## Protein composition of adult mouse cerebral cortex from wild-type and neuronal ATase-overexpressing mice (1 to 219 of 2857)

Cerebral cortex was taken from 4-month-old male mice: wild-type littermates and mice overexpressing human ATase1/NAT8B or ATase2/NAT8 in forebrain neurons through a Camk2a-driven Tet-Off system. ATase1 and ATase2 are acetyltransferases in the lumen of the endoplasmic reticulum that acetylate lysines on nascent glycoproteins as part of ER quality control. Duplications of these genes are linked to autism and intellectual disability in people. All three genotypes are combined here to describe the cortical proteome as a whole.

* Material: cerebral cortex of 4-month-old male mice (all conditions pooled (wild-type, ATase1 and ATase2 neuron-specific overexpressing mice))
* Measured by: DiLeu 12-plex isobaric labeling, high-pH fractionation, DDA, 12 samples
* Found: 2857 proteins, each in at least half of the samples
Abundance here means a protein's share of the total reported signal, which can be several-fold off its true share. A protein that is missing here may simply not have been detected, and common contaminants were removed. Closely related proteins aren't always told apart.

* Sptan1 (Spectrin alpha chain, non-erythrocytic 1) [P16546]	1.1%
* Cltc (Clathrin heavy chain 1) [Q68FD5]	0.78%
* Atp1a3 (Sodium/potassium-transporting ATPase subunit alpha-3) [Q6PIC6]	0.66%
* Sptbn1 (Spectrin beta chain, non-erythrocytic 1) [Q62261]	0.62%
* Actg1/Actb (Actin, cytoplasmic 2) [P63260]	0.59%
* Dync1h1 (Cytoplasmic dynein 1 heavy chain 1) [Q9JHU4]	0.57%
* Tubb4a (Tubulin beta-4A chain) [Q9D6F9]	0.55%
* Mbp (Myelin basic protein) [P04370]	0.53%
* Plec (Plectin) [Q9QXS1]	0.46%
* Tuba1b/Tuba1c/Tuba8 (Tubulin alpha-1B chain) [P05213]	0.45%
* Dpysl2 (Dihydropyrimidinase-related protein 2) [O08553]	0.38%
* Ckb (Creatine kinase B-type) [Q04447]	0.38%
* Map1a (Microtubule-associated protein 1A) [Q9QYR6]	0.38%
* Hk1 (Hexokinase-1) [P17710]	0.36%
* Ank2 (Ankyrin-2) [Q8C8R3]	0.34%
* Atp5f1b (ATP synthase F(1) complex catalytic subunit beta, mitochondrial) [P56480]	0.33%
* Aco2 (Aconitate hydratase, mitochondrial) [Q99KI0]	0.33%
* Hspa8 (Heat shock cognate 71 kDa protein) [P63017]	0.33%
* Atp5f1a (ATP synthase F(1) complex subunit alpha, mitochondrial) [Q03265]	0.32%
* Dnm1 (Dynamin-1) [P39053]	0.32%
* Aldoa (Fructose-bisphosphate aldolase A) [P05064]	0.31%
* Bsn (Protein bassoon) [O88737]	0.31%
* Atp2b2 (Plasma membrane calcium-transporting ATPase 2) [Q9R0K7]	0.3%
* Nsf (Vesicle-fusing ATPase) [P46460]	0.29%
* Atp1a2 (Sodium/potassium-transporting ATPase subunit alpha-2) [Q6PIE5]	0.29%
* Stxbp1 (Syntaxin-binding protein 1) [O08599]	0.27%
* Pkm (Pyruvate kinase PKM) [P52480]	0.27%
* Slc25a5 (ADP/ATP translocase 2) [P51881]	0.27%
* Nefm (Neurofilament medium polypeptide) [P08553]	0.26%
* Camk2a (Calcium/calmodulin-dependent protein kinase type II subunit alpha) [P11798]	0.24%
* Syn1 (Synapsin-1) [O88935]	0.23%
* Myh10 (Myosin-10) [Q61879]	0.23%
* Atp6v0a1 (V-type proton ATPase 116 kDa subunit a 1) [Q9Z1G4]	0.23%
* Ina (Alpha-internexin) [P46660]	0.23%
* Ppp3ca (Protein phosphatase 3 catalytic subunit alpha) [P63328]	0.23%
* Map2 (Microtubule-associated protein 2) [P20357]	0.23%
* Actn1 (Alpha-actinin-1) [Q7TPR4]	0.22%
* Slc25a4 (ADP/ATP translocase 1) [P48962]	0.21%
* Cnp (2',3'-cyclic-nucleotide 3'-phosphodiesterase) [P16330]	0.21%
* Hsp90ab1 (Heat shock protein HSP 90-beta) [P11499]	0.2%
* Plp1 (Myelin proteolipid protein) [P60202]	0.2%
* Ap2b1 (AP-2 complex subunit beta) [Q9DBG3]	0.2%
* Pclo (Protein piccolo) [Q9QYX7]	0.19%
* H2bc4/H2bc18/H2bc9/… (Histone H2B type 1-C/E/G) [Q6ZWY9]	0.19%
* Nefl (Neurofilament light polypeptide) [P08551]	0.19%
* Tnr (Tenascin-R) [Q8BYI9]	0.19%
* Mdh2 (Malate dehydrogenase, mitochondrial) [P08249]	0.18%
* Ogdh (2-oxoglutarate dehydrogenase complex component E1) [Q60597]	0.18%
* Gnao1 (Guanine nucleotide-binding protein G(o) subunit alpha) [P18872]	0.18%
* Ncam1 (Neural cell adhesion molecule 1) [P13595]	0.18%
* Snap25 (Synaptosomal-associated protein 25) [P60879]	0.18%
* Pgam1 (Phosphoglycerate mutase 1) [Q9DBJ1]	0.18%
* Atp6v1b2 (V-type proton ATPase subunit B, brain isoform) [P62814]	0.18%
* Fasn (Fatty acid synthase) [P19096]	0.18%
* Macf1 (Microtubule-actin cross-linking factor 1, isoforms 1/2/3/4) [Q9QXZ0]	0.18%
* Tpi1 (Triosephosphate isomerase) [P17751]	0.18%
* Tubb4b (Tubulin beta-4B chain) [P68372]	0.18%
* Atp1a1 (Sodium/potassium-transporting ATPase subunit alpha-1) [Q8VDN2]	0.18%
* Sdha (Succinate dehydrogenase [ubiquinone] flavoprotein subunit, mitochondrial) [Q8K2B3]	0.18%
* Vcp (Transitional endoplasmic reticulum ATPase) [Q01853]	0.17%
* Capza2 (F-actin-capping protein subunit alpha-2) [P47754]	0.17%
* Slc1a2 (Excitatory amino acid transporter 2) [P43006]	0.17%
* Cntn1 (Contactin-1) [P12960]	0.17%
* Ywhaz (14-3-3 protein zeta/delta) [P63101]	0.17%
* Gnb2 (Guanine nucleotide-binding protein G(I)/G(S)/G(T) subunit beta-2) [P62880]	0.17%
* Immt (MICOS complex subunit Mic60) [Q8CAQ8]	0.17%
* Atp6v1a (V-type proton ATPase catalytic subunit A) [P50516]	0.17%
* Syngap1 (Ras/Rap GTPase-activating protein SynGAP) [F6SEU4]	0.17%
* Ap2a1 (AP-2 complex subunit alpha-1) [P17426]	0.17%
* Dmxl2 (DmX-like protein 2) [Q8BPN8]	0.16%
* Lrp1 (Prolow-density lipoprotein receptor-related protein 1) [Q91ZX7]	0.16%
* Got1 (Aspartate aminotransferase, cytoplasmic) [P05201]	0.16%
* Camk2b (Calcium/calmodulin-dependent protein kinase type II subunit beta) [P28652]	0.16%
* Gpi (Glucose-6-phosphate isomerase) [P06745]	0.16%
* Gpm6a (Neuronal membrane glycoprotein M6-a) [P35802]	0.16%
* Epb41l3 (Band 4.1-like protein 3) [Q9WV92]	0.16%
* Eef2 (Elongation factor 2) [P58252]	0.16%
* Slc25a12 (Electrogenic aspartate/glutamate antiporter SLC25A12, mitochondrial) [Q8BH59]	0.16%
* Ncan (Neurocan core protein) [P55066]	0.16%
* Ywhae (14-3-3 protein epsilon) [P62259]	0.16%
* Pgk1 (Phosphoglycerate kinase 1) [P09411]	0.16%
* H4c1 (Histone H4) [P62806]	0.15%
* Got2 (Aspartate aminotransferase, mitochondrial) [P05202]	0.15%
* Gapdh (Glyceraldehyde-3-phosphate dehydrogenase) [P16858]	0.15%
* Slc12a5 (Solute carrier family 12 member 5) [Q91V14]	0.15%
* Syt1 (Synaptotagmin-1) [P46096]	0.15%
* Crmp1 (Dihydropyrimidinase-related protein 1) [P97427]	0.15%
* Myo5a (Unconventional myosin-Va) [Q99104]	0.15%
* Uba1 (Ubiquitin-like modifier-activating enzyme 1) [Q02053]	0.15%
* Nptn (Neuroplastin) [P97300]	0.15%
* Map1b (Microtubule-associated protein 1B) [P14873]	0.14%
* Uqcrc1 (Cytochrome b-c1 complex subunit 1, mitochondrial) [Q9CZ13]	0.14%
* Bcan (Brevican core protein) [Q61361]	0.14%
* Dlg4 (Disks large homolog 4) [Q62108]	0.14%
* Nrcam (Neuronal cell adhesion molecule) [Q810U4]	0.14%
* Dlg2 (Disks large homolog 2) [Q91XM9]	0.14%
* Eno2 (Gamma-enolase) [P17183]	0.14%
* Pdha1 (Pyruvate dehydrogenase E1 component subunit alpha, somatic form, mitochondrial) [P35486]	0.14%
* Stx1b (Syntaxin-1B) [P61264]	0.14%
* Ahcyl1 (S-adenosylhomocysteine hydrolase-like protein 1) [Q80SW1]	0.14%
* Atp2a2 (Sarcoplasmic/endoplasmic reticulum calcium ATPase 2) [O55143]	0.14%
* Nefh (Neurofilament heavy polypeptide) [P19246]	0.14%
* Map6 (Microtubule-associated protein 6) [Q7TSJ2]	0.14%
* Cadps (Calcium-dependent secretion activator 1) [Q80TJ1]	0.14%
* Vdac1 (Non-selective voltage-gated ion channel VDAC1) [Q60932]	0.14%
* Idh3a (Isocitrate dehydrogenase [NAD] subunit alpha, mitochondrial) [Q9D6R2]	0.13%
* Ppp2r1a (Serine/threonine-protein phosphatase 2A 65 kDa regulatory subunit A alpha isoform) [Q76MZ3]	0.13%
* Dctn1 (Dynactin subunit 1) [O08788]	0.13%
* Hsp90aa1 (Heat shock protein HSP 90-alpha) [P07901]	0.13%
* Cs (Citrate synthase, mitochondrial) [Q9CZU6]	0.13%
* Abat (4-aminobutyrate aminotransferase, mitochondrial) [P61922]	0.13%
* Tubb2a (Tubulin beta-2A chain) [Q7TMM9]	0.13%
* Atp5f1c (ATP synthase F(1) complex subunit gamma, mitochondrial) [Q91VR2]	0.13%
* Napb (Beta-soluble NSF attachment protein) [P28663]	0.13%
* Gpd2 (Glycerol-3-phosphate dehydrogenase, mitochondrial) [Q64521]	0.13%
* Atp2b1 (Plasma membrane calcium-transporting ATPase 1) [G5E829]	0.13%
* Atp6v1e1 (V-type proton ATPase subunit E 1) [P50518]	0.13%
* Acly (ATP-citrate synthase) [Q91V92]	0.12%
* Cyfip2 (Cytoplasmic FMR1-interacting protein 2) [Q5SQX6]	0.12%
* Nckap1 (Nck-associated protein 1) [P28660]	0.12%
* Glud1 (Glutamate dehydrogenase 1, mitochondrial) [P26443]	0.12%
* Hnrnpa2b1 (Heterogeneous nuclear ribonucleoproteins A2/B1) [O88569]	0.12%
* Glul (Glutamine synthetase) [P15105]	0.12%
* Cct2 (T-complex protein 1 subunit beta) [P80314]	0.12%
* Gstm1 (Glutathione S-transferase Mu 1) [P10649]	0.12%
* Nfasc (Neurofascin) [Q810U3]	0.12%
* Pygb (Glycogen phosphorylase, brain form) [Q8CI94]	0.12%
* Icam5 (Intercellular adhesion molecule 5) [Q60625]	0.12%
* Sptb (Spectrin beta chain, erythrocytic) [P15508]	0.12%
* Ndufs1 (NADH-ubiquinone oxidoreductase 75 kDa subunit, mitochondrial) [Q91VD9]	0.12%
* Epb41l1 (Band 4.1-like protein 1) [Q9Z2H5]	0.12%
* Rph3a (Rabphilin-3A) [P47708]	0.12%
* Synj1 (Synaptojanin-1) [Q8CHC4]	0.12%
* Dnm3 (Dynamin-3) [Q8BZ98]	0.12%
* Iqsec2 (IQ motif and SEC7 domain-containing protein 2) [Q5DU25]	0.12%
* Sod1 (Superoxide dismutase [Cu-Zn]) [P08228]	0.12%
* Lamb2 (Laminin subunit beta-2) [Q61292]	0.12%
* Tf (Serotransferrin) [Q921I1]	0.12%
* Fscn1 (Fascin) [Q61553]	0.12%
* Prkcg (Protein kinase C gamma type) [P63318]	0.11%
* Pfkm (ATP-dependent 6-phosphofructokinase, muscle type) [P47857]	0.11%
* Ldhb (L-lactate dehydrogenase B chain) [P16125]	0.11%
* Hspa12a (Heat shock 70 kDa protein 12A) [Q8K0U4]	0.11%
* Caskin1 (Caskin-1) [Q6P9K8]	0.11%
* Gdi1 (Rab GDP dissociation inhibitor alpha) [P50396]	0.11%
* Basp1 (Brain acid soluble protein 1) [Q91XV3]	0.11%
* Myo18a (Unconventional myosin-XVIIIa) [Q9JMH9]	0.11%
* Atp1b1 (Sodium/potassium-transporting ATPase subunit beta-1) [P14094]	0.11%
* Rbmx (RNA-binding motif protein, X chromosome) [Q9WV02]	0.11%
* Ryr2 (Ryanodine receptor 2) [E9Q401]	0.11%
* Septin5 (Septin-5) [Q9Z2Q6]	0.11%
* Dbn1 (Drebrin) [Q9QXS6]	0.11%
* Tubb3 (Tubulin beta-3 chain) [Q9ERD7]	0.11%
* Wdr7 (WD repeat-containing protein 7) [Q920I9]	0.11%
* Pc (Pyruvate carboxylase, mitochondrial) [Q05920]	0.11%
* Hspe1 (10 kDa heat shock protein, mitochondrial) [Q64433]	0.11%
* Vps35 (Vacuolar protein sorting-associated protein 35) [Q9EQH3]	0.11%
* Oxr1 (Oxidation resistance protein 1) [Q4KMM3]	0.11%
* Dhx9 (ATP-dependent RNA helicase A) [O70133]	0.11%
* Ank3 (Ankyrin-3) [G5E8K5]	0.11%
* Kif21a (Kinesin-like protein KIF21A) [Q9QXL2]	0.11%
* Bin1 (Myc box-dependent-interacting protein 1) [O08539]	0.11%
* Nme2 (Nucleoside diphosphate kinase B) [Q01768]	0.11%
* Sirpa (Tyrosine-protein phosphatase non-receptor type substrate 1) [P97797]	0.11%
* Mapk1 (Mitogen-activated protein kinase 1) [P63085]	0.1%
* Add1 (Alpha-adducin) [Q9QYC0]	0.1%
* Eno1 (Alpha-enolase) [P17182]	0.1%
* Hspa4 (Heat shock 70 kDa protein 4) [Q61316]	0.1%
* Cntnap1 (Contactin-associated protein 1) [O54991]	0.1%
* Septin8 (Septin-8) [Q8CHH9]	0.1%
* Aldh1l1 (Cytosolic 10-formyltetrahydrofolate dehydrogenase) [Q8R0Y6]	0.1%
* Mdh1 (Malate dehydrogenase, cytoplasmic) [P14152]	0.1%
* Ap2m1 (AP-2 complex subunit mu) [P84091]	0.1%
* Rap1gds1 (Rap1 GTPase-GDP dissociation stimulator 1) [E9Q912]	0.1%
* Tpp2 (Tripeptidyl-peptidase 2) [Q64514]	0.1%
* Snap91 (Clathrin coat assembly protein AP180) [Q61548]	0.1%
* Plcb1 (1-phosphatidylinositol 4,5-bisphosphate phosphodiesterase beta-1) [Q9Z1B3]	0.1%
* Ckmt1 (Creatine kinase U-type, mitochondrial) [P30275]	0.1%
* Actn4 (Alpha-actinin-4) [P57780]	0.1%
* Eif4b (Eukaryotic translation initiation factor 4B) [Q8BGD9]	0.1%
* Cbr1 (Carbonyl reductase [NADPH] 1) [P48758]	0.099%
* Idh3g (Isocitrate dehydrogenase [NAD] subunit gamma 1, mitochondrial) [P70404]	0.099%
* Cntnap2 (Contactin-associated protein-like 2) [Q9CPW0]	0.098%
* Kif5b (Kinesin-1 heavy chain) [Q61768]	0.098%
* Rtn1 (Reticulon-1) [Q8K0T0]	0.097%
* Cask (Peripheral plasma membrane protein CASK) [O70589]	0.097%
* Hnrnpm (Heterogeneous nuclear ribonucleoprotein M) [Q9D0E1]	0.097%
* Cfl1 (Cofilin-1) [P18760]	0.096%
* Rock2 (Rho-associated protein kinase 2) [P70336]	0.096%
* Dld (Dihydrolipoyl dehydrogenase, mitochondrial) [O08749]	0.096%
* L1cam (Neural cell adhesion molecule L1) [P11627]	0.096%
* Aak1 (AP2-associated protein kinase 1) [Q3UHJ0]	0.095%
* Sfpq (Splicing factor, proline- and glutamine-rich) [Q8VIJ6]	0.095%
* Synpo (Synaptopodin) [Q8CC35]	0.094%
* Dnm1l (Dynamin-1-like protein) [Q8K1M6]	0.094%
* Ganab (Neutral alpha-glucosidase AB) [Q8BHN3]	0.094%
* Hspa4l (Heat shock 70 kDa protein 4L) [P48722]	0.093%
* Hbb-b1/Hbb-b2 (Hemoglobin subunit beta-1) [P02088]	0.093%
* Npepps (Puromycin-sensitive aminopeptidase) [Q11011]	0.093%
* Gfap (Glial fibrillary acidic protein) [P03995]	0.092%
* Gprin1 (G protein-regulated inducer of neurite outgrowth 1) [Q3UNH4]	0.092%
* Aldoc (Fructose-bisphosphate aldolase C) [P05063]	0.092%
* Tagln3 (Transgelin-3) [Q9R1Q8]	0.091%
* Map2k1 (Dual specificity mitogen-activated protein kinase kinase 1) [P31938]	0.091%
* Srcin1 (SRC kinase signaling inhibitor 1) [Q9QWI6]	0.091%
* Kif1a (Kinesin-like protein KIF1A) [P33173]	0.091%
* Shank1 (SH3 and multiple ankyrin repeat domains protein 1) [D3YZU1]	0.091%
* Coro1a (Coronin-1A) [O89053]	0.09%
* Myh9 (Myosin-9) [Q8VDD5]	0.089%
* Nrxn1 (Neurexin-1) [Q9CS84]	0.089%
* Igsf8 (Immunoglobulin superfamily member 8) [Q8R366]	0.089%
* Ppp1ca/Ppp1cc (Serine/threonine-protein phosphatase PP1-alpha catalytic subunit) [P62137]	0.089%
* Cadm3 (Cell adhesion molecule 3) [Q99N28]	0.089%
* Homer1 (Homer protein homolog 1) [Q9Z2Y3]	0.089%
* Lmna (Prelamin-A/C) [P48678]	0.089%
* Ncdn (Neurochondrin) [Q9Z0E0]	0.088%
* Mpp3 (MAGUK p55 subfamily member 3) [O88910]	0.088%
* Cyc1 (Cytochrome c1, heme protein, mitochondrial) [Q9D0M3]	0.087%
* Sbf1 (Myotubularin-related protein 5) [Q6ZPE2]	0.087%

Cytoskeletal, membrane-skeleton and vesicle-coat proteins such as non-erythrocytic spectrins, clathrin, tubulins and dynein lead the list, alongside the neuronal Na+/K+-ATPase alpha-3 subunit, synaptic proteins such as bassoon, dynamin-1 and synapsin-1, and myelin proteins (Mbp, Plp1, Cnp).